60S ribosomal protein L30 (RPL30) in Canis lupus

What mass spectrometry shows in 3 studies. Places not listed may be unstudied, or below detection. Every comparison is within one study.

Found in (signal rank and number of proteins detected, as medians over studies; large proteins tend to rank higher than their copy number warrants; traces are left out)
endothelial colony-forming cells: no. 290 of 7200 (1 study)
mammary tumor: no. 800 of 2000 (1 study)

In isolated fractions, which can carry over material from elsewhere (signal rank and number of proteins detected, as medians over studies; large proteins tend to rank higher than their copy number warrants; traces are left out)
dog uterine stromal cells, extracellular vesicles: no. 88 of 2200 (1 study)